# MGST3 (Microsomal glutathione S-transferase 3) in Canis lupus

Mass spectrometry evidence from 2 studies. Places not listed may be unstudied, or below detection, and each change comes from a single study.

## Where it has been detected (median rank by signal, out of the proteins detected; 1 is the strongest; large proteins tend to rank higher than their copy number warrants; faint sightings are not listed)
* endothelial colony-forming cells	rank 300 of 7200 (1 study)

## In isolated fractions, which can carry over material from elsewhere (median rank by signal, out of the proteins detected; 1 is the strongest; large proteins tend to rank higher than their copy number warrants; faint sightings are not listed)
* cecum, mucus	rank 460 of 2700 (1 study)
* proximal colon, mucus	rank 660 of 3200 (1 study)